## Probable permease of ABC iron transporter (PA5216), Pseudomonas aeruginosa

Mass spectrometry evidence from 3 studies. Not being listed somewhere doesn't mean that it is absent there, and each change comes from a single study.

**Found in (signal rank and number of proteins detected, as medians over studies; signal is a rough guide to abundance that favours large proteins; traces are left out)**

cultured cells  rank 2800 of 4100 (1 study)

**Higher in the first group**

carbenicillin (4 h) vs untreated 4 h control, in Pseudomonas aeruginosa clinical isolate LESB58 grown in cation-adjusted Mueller-Hinton broth: 3.2× (n=4)

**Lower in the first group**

10 µM D3 vs DMSO, in Pseudomonas aeruginosa PAO1 cells: 1.7× (n=4)